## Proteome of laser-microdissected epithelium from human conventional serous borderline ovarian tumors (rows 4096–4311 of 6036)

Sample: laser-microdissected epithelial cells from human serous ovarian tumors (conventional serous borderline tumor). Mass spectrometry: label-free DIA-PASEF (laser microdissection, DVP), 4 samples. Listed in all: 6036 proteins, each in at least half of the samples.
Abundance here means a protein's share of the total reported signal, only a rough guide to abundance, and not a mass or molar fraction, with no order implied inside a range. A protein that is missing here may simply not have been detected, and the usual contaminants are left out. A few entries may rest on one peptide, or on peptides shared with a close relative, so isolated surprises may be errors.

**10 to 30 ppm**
ABAT (4-aminobutyrate aminotransferase, mitochondrial) [P80404]; ABCB6 (ATP-binding cassette sub-family B member 6) [Q9NP58]; ABI2 (Abl interactor 2) [Q9NYB9]; ABT1 (Activator of basal transcription 1) [Q9ULW3]; ACSL1 (Long-chain-fatty-acid--CoA ligase 1) [P33121]; AGAP3 (Arf-GAP with GTPase, ANK repeat and PH domain-containing protein 3) [Q96P47]; AGPAT5 (1-acyl-sn-glycerol-3-phosphate acyltransferase epsilon) [Q9NUQ2]; AHR (Aryl hydrocarbon receptor) [P35869]; AIF1 (Allograft inflammatory factor 1) [P55008].
ANAPC2 (Anaphase-promoting complex subunit 2) [Q9UJX6]; ANKRD2 (Ankyrin repeat domain-containing protein 2) [Q9GZV1]; APLP2 (Amyloid beta precursor like protein 2) [Q06481]; APOOL (MICOS complex subunit MIC27) [Q6UXV4]; ARFGEF2 (Brefeldin A-inhibited guanine nucleotide-exchange protein 2) [Q9Y6D5]; ARHGAP17 (Rho GTPase-activating protein 17) [Q68EM7]; ARHGAP5 (Rho GTPase-activating protein 5) [Q13017]; ATE1 (Arginyl-tRNA--protein transferase 1) [O95260]; ATP2C1 (Calcium-transporting ATPase type 2C member 1) [P98194].
BCKDHB (2-oxoisovalerate dehydrogenase subunit beta, mitochondrial) [P21953]; BICDL2 (BICD family-like cargo adapter 2) [A1A5D9]; BRD1 (Bromodomain-containing protein 1) [O95696]; CA8 (Carbonic anhydrase-related protein) [P35219]; CAPN13 (Calpain-13) [Q6MZZ7]; CAV2 (Caveolin-2) [P51636]; CBX8 (Chromobox protein homolog 8) [Q9HC52]; CCDC134 (Coiled-coil domain-containing protein 134) [Q9H6E4]; CCDC51 (Mitochondrial potassium channel) [Q96ER9].
CDC27 (Cell division cycle protein 27 homolog) [P30260]; CDH3 (Cadherin-3) [P22223]; CFAP300 (Cilia- and flagella-associated protein 300) [Q9BRQ4]; CIBAR2 (CBY1-interacting BAR domain-containing protein 2) [Q6ZTR7]; CLEC11A (C-type lectin domain family 11 member A) [Q9Y240]; CLPTM1 (Putative lipid scramblase CLPTM1) [O96005]; CNNM3 (Metal transporter CNNM3) [Q8NE01]; CNOT2 (CCR4-NOT transcription complex subunit 2) [Q9NZN8]; COG3 (Conserved oligomeric Golgi complex subunit 3) [Q96JB2].
COMMD4 (COMM domain-containing protein 4) [Q9H0A8]; CTPS1 (CTP synthase 1) [P17812]; CYP1B1 (Cytochrome P450 1B1) [Q16678]; D2HGDH (D-2-hydroxyglutarate dehydrogenase, mitochondrial) [Q8N465]; DAGLB (Diacylglycerol lipase-beta) [Q8NCG7]; DCAF5 (DDB1- and CUL4-associated factor 5) [Q96JK2]; DCDC1 (Doublecortin domain-containing protein 1) [M0R2J8]; DCK (Deoxycytidine kinase) [P27707]; DCUN1D1 (DCN1-like protein 1) [Q96GG9].
DDX10 (Probable ATP-dependent RNA helicase DDX10) [Q13206]; DHX37 (Probable ATP-dependent RNA helicase DHX37) [Q8IY37]; DMXL1 (DmX-like protein 1) [Q9Y485]; DNAH11 (Dynein axonemal heavy chain 11) [Q96DT5]; DNAJC13 (DnaJ homolog subfamily C member 13) [O75165]; DNAL4 (Dynein axonemal light chain 4) [O96015]; DPP9 (Dipeptidyl peptidase 9) [Q86TI2]; DUS3L (tRNA-dihydrouridine(47) synthase [NAD(P)(+)]-like) [Q96G46]; DYNC2I1 (Cytoplasmic dynein 2 intermediate chain 1) [Q8WVS4].
EEF2K (Eukaryotic elongation factor 2 kinase) [O00418]; EHMT1 (Histone-lysine N-methyltransferase EHMT1) [Q9H9B1]; EIF2AK4 (eIF-2-alpha kinase GCN2) [Q9P2K8]; EMC7 (Endoplasmic reticulum membrane protein complex subunit 7) [Q9NPA0]; ENKD1 (Enkurin domain-containing protein 1) [Q9H0I2]; ERBIN (Erbin) [Q96RT1]; ERICH3 (Glutamate-rich protein 3) [Q5RHP9]; F12 (Coagulation factor XII) [P00748]; FARS2 (Phenylalanine--tRNA ligase, mitochondrial) [O95363].
FBXO21 (F-box only protein 21) [O94952]; FCGBP (IgGFc-binding protein) [Q9Y6R7]; FECH (Ferrochelatase, mitochondrial) [P22830]; GADD45GIP1 (Large ribosomal subunit protein mL64) [Q8TAE8]; GDA (Guanine deaminase) [Q9Y2T3]; GNPAT (Dihydroxyacetone phosphate acyltransferase) [O15228]; GPNMB (Transmembrane glycoprotein NMB) [Q14956]; GYS1 (Glycogen [starch] synthase, muscle) [P13807]; HDDC3 (Guanosine-3',5'-bis(diphosphate) 3'-pyrophosphohydrolase MESH1) [Q8N4P3].
HMG20B (SWI/SNF-related matrix-associated actin-dependent regulator of chromatin subfamily E member 1-related) [Q9P0W2]; HNMT (Histamine N-methyltransferase) [P50135]; HOOK1 (Protein Hook homolog 1) [Q9UJC3]; HOOK3 (Protein Hook homolog 3) [Q86VS8]; HPCAL1 (Hippocalcin-like protein 1) [P37235]; HPRT1 (Hypoxanthine-guanine phosphoribosyltransferase) [P00492]; HSD17B7 (3-keto-steroid reductase/17-beta-hydroxysteroid dehydrogenase 7) [P56937]; HTT (Huntingtin) [P42858]; IDI1 (Isopentenyl-diphosphate Delta-isomerase 1) [Q13907].
IFT70A (Intraflagellar transport protein 70A) [Q86WT1]; IGKV4-1 (Immunoglobulin kappa variable 4-1) [P06312]; INPPL1 (Phosphatidylinositol 3,4,5-trisphosphate 5-phosphatase 2) [O15357]; ISG20 (Interferon-stimulated gene 20 kDa protein) [Q96AZ6]; ITPRIP (Inositol 1,4,5-trisphosphate receptor-interacting protein) [Q8IWB1]; JAGN1 (Protein jagunal homolog 1) [Q8N5M9]; KEAP1 (Kelch-like ECH-associated protein 1) [Q14145]; KIF21A (Kinesin-like protein KIF21A) [Q7Z4S6]; LACTB (Serine beta-lactamase-like protein LACTB, mitochondrial) [P83111].
LENG8 (Leukocyte receptor cluster member 8) [Q96PV6]; LRIG1 (Leucine-rich repeats and immunoglobulin-like domains protein 1) [Q96JA1]; LRP1 (Prolow-density lipoprotein receptor-related protein 1) [Q07954]; LRRC41 (Leucine-rich repeat-containing protein 41) [Q15345]; LTC4S (Leukotriene C4 synthase) [Q16873]; MARK2 (Serine/threonine-protein kinase MARK2) [Q7KZI7]; MBD1 (Methyl-CpG-binding domain protein 1) [Q9UIS9]; METAP1 (Methionine aminopeptidase 1) [P53582]; MMP3 (Stromelysin-1) [P08254].
MMTAG2 (Multiple myeloma tumor-associated protein 2) [Q9BU76]; MPDU1 (Mannose-P-dolichol utilization defect 1 protein) [O75352]; MRPL10 (Large ribosomal subunit protein uL10m) [Q7Z7H8]; MRPL28 (Large ribosomal subunit protein bL28m) [Q13084]; MRPS11 (Small ribosomal subunit protein uS11m) [P82912]; MRPS25 (Small ribosomal subunit protein mS25) [P82663]; MT-ND2 (NADH-ubiquinone oxidoreductase chain 2) [P03891]; MTFP1 (Mitochondrial fission process protein 1) [Q9UDX5]; MTG1 (Mitochondrial ribosome-associated GTPase 1) [Q9BT17].
MTHFS (5-formyltetrahydrofolate cyclo-ligase) [P49914]; MTPAP (Poly(A) RNA polymerase, mitochondrial) [Q9NVV4]; MTX3 (Metaxin-3) [Q5HYI7]; MYL6B (Myosin light chain 6B) [P14649]; MYO9B (Unconventional myosin-IXb) [Q13459]; NADK2 (NAD kinase 2, mitochondrial) [Q4G0N4]; NADSYN1 (Glutamine-dependent NAD(+) synthetase) [Q6IA69]; NAT1 (Arylamine N-acetyltransferase 1) [P18440]; NCAM1 (Neural cell adhesion molecule 1) [P13591].
NECAP1 (Adaptin ear-binding coat-associated protein 1) [Q8NC96]; NEMP1 (Nuclear envelope integral membrane protein 1) [O14524]; NFU1 (NFU1 iron-sulfur cluster scaffold homolog, mitochondrial) [Q9UMS0]; NGLY1 (Peptide-N(4)-(N-acetyl-beta-glucosaminyl)asparagine amidase) [Q96IV0]; NPHP4 (Nephrocystin-4) [O75161]; NRBP2 (Nuclear receptor-binding protein 2) [Q9NSY0]; NSMCE3 (Non-structural maintenance of chromosomes element 3 homolog) [Q96MG7]; NSRP1 (Nuclear speckle splicing regulatory protein 1) [Q9H0G5]; NUDT19 (Acyl-coenzyme A diphosphatase NUDT19) [A8MXV4].
OBSL1 (Obscurin-like protein 1) [O75147]; ORC2 (Origin recognition complex subunit 2) [Q13416]; P3H1 (Prolyl 3-hydroxylase 1) [Q32P28]; PARP10 (Protein mono-ADP-ribosyltransferase PARP10) [Q53GL7]; PAXBP1 (PAX3- and PAX7-binding protein 1) [Q9Y5B6]; PBX2 (Pre-B-cell leukemia transcription factor 2) [P40425]; PGR (Progesterone receptor) [P06401]; PICK1 (PRKCA-binding protein) [Q9NRD5]; PIP4K2B (Phosphatidylinositol 5-phosphate 4-kinase type-2 beta) [P78356].
PLD2 (Phospholipase D2) [O14939]; PLD3 (5'-3' exonuclease PLD3) [Q8IV08]; PLEKHF1 (Pleckstrin homology domain-containing family F member 1) [Q96S99]; PLOD2 (Procollagen-lysine,2-oxoglutarate 5-dioxygenase 2) [O00469]; POC1B (POC1 centriolar protein homolog B) [Q8TC44]; POGZ (Pogo transposable element with ZNF domain) [Q7Z3K3]; POLR1A (DNA-directed RNA polymerase I subunit RPA1) [O95602]; POLR2D (DNA-directed RNA polymerase II subunit RPB4) [O15514]; POLR2G (DNA-directed RNA polymerase II subunit RPB7) [P62487].
POLR2L (DNA-directed RNA polymerases I, II, and III subunit RPABC5) [P62875]; POMGNT2 (Protein O-linked-mannose beta-1,4-N-acetylglucosaminyltransferase 2) [Q8NAT1]; POTEI (POTE ankyrin domain family member I) [P0CG38]; PPP1R18 (Phostensin) [Q6NYC8]; PPP4R1 (Serine/threonine-protein phosphatase 4 regulatory subunit 1) [Q8TF05]; PPP6R3 (Serine/threonine-protein phosphatase 6 regulatory subunit 3) [Q5H9R7]; PSMG2 (Proteasome assembly chaperone 2) [Q969U7]; PTGR3 (Prostaglandin reductase 3) [Q8N4Q0]; PTPMT1 (Phosphatidylglycerophosphatase and protein-tyrosine phosphatase 1) [Q8WUK0].
PXN (Paxillin) [P49023]; QPCTL (Glutaminyl-peptide cyclotransferase-like protein) [Q9NXS2]; RAB43 (Ras-related protein Rab-43) [Q86YS6]; RAB6B (Ras-related protein Rab-6B) [Q9NRW1]; RABEP2 (Rab GTPase-binding effector protein 2) [Q9H5N1]; RB1 (Retinoblastoma-associated protein) [P06400]; RELL1 (RELT-like protein 1) [Q8IUW5]; RELN (Reelin) [P78509]; RFC3 (Replication factor C subunit 3) [P40938].
RHBDD2 (Rhomboid domain-containing protein 2) [Q6NTF9]; RIN1 (Ras and Rab interactor 1) [Q13671]; RPIA (Ribose-5-phosphate isomerase) [P49247]; RPP25L (Ribonuclease P protein subunit p25-like protein) [Q8N5L8]; RPS6KA4 (Ribosomal protein S6 kinase alpha-4) [O75676]; RSBN1L (Lysine-specific demethylase RSBN1L) [Q6PCB5]; RUNX3 (Runt-related transcription factor 3) [Q13761]; SARG (Specifically androgen-regulated gene protein) [Q9BW04]; SAT2 (Thialysine N-epsilon-acetyltransferase) [Q96F10].
SBNO1 (Protein strawberry notch homolog 1) [A3KN83]; SCLT1 (Sodium channel and clathrin linker 1) [Q96NL6]; SDR39U1 (Epimerase family protein SDR39U1) [Q9NRG7]; SEC61G (Protein transport protein Sec61 subunit gamma) [P60059]; SERPIND1 (Heparin cofactor 2) [P05546]; SETMAR (Histone-lysine N-methyltransferase SETMAR) [Q53H47]; SHC1 (SHC-transforming protein 1) [P29353]; SIRT5 (NAD-dependent protein deacylase sirtuin-5, mitochondrial) [Q9NXA8]; SMNDC1 (Survival of motor neuron-related-splicing factor 30) [O75940].
SMYD5 (Protein-lysine N-trimethyltransferase SMYD5) [Q6GMV2]; SNRNP27 (U4/U6.U5 small nuclear ribonucleoprotein 27 kDa protein) [Q8WVK2]; SNX15 (Sorting nexin-15) [Q9NRS6]; SNX4 (Sorting nexin-4) [O95219]; SPAG1 (Sperm-associated antigen 1) [Q07617]; SPECC1L (Cytospin-A) [Q69YQ0]; STRIP1 (Striatin-interacting protein 1) [Q5VSL9]; STRN3 (Striatin-3) [Q13033]; STS (Steryl-sulfatase) [P08842].
STX5 (Syntaxin-5) [Q13190]; TAB1 (TGF-beta-activated kinase 1 and MAP3K7-binding protein 1) [Q15750]; TAF9 (Transcription initiation factor TFIID subunit 9) [Q16594]; TAMM41 (Phosphatidate cytidylyltransferase, mitochondrial) [Q96BW9]; TIMM21 (Mitochondrial import inner membrane translocase subunit Tim21) [Q9BVV7]; TIMM22 (Mitochondrial import inner membrane translocase subunit Tim22) [Q9Y584]; TMED3 (Transmembrane emp24 domain-containing protein 3) [Q9Y3Q3]; TMEM160 (Transmembrane protein 160) [Q9NX00]; TOR1AIP2 (Torsin-1A-interacting protein 2) [Q8NFQ8].
TPRKB (EKC/KEOPS complex subunit TPRKB) [Q9Y3C4]; TRABD (TraB domain-containing protein) [Q9H4I3]; TRAF3IP1 (TRAF3-interacting protein 1) [Q8TDR0]; TRAPPC8 (Trafficking protein particle complex subunit 8) [Q9Y2L5]; TRAPPC9 (Trafficking protein particle complex subunit 9) [Q96Q05]; TRIM32 (E3 ubiquitin-protein ligase TRIM32) [Q13049]; TXN2 (Thioredoxin, mitochondrial) [Q99757]; URB1 (Nucleolar pre-ribosomal-associated protein 1) [O60287]; USP13 (Ubiquitin carboxyl-terminal hydrolase 13) [Q92995].
USP40 (Ubiquitin carboxyl-terminal hydrolase 40) [Q9NVE5]; UTP4 (U3 small nucleolar RNA-associated protein 4 homolog) [Q969X6]; VPS26C (Vacuolar protein sorting-associated protein 26C) [O14972]; WDR24 (GATOR2 complex protein WDR24) [Q96S15]; WDTC1 (WD and tetratricopeptide repeats protein 1) [Q8N5D0]; ZC3HAV1L (Zinc finger CCCH-type antiviral protein 1-like) [Q96H79]; ZMIZ1 (Zinc finger MIZ domain-containing protein 1) [Q9ULJ6]; ZNF598 (E3 ubiquitin-protein ligase ZNF598) [Q86UK7]; ZNF787 (Zinc finger protein 787) [Q6DD87].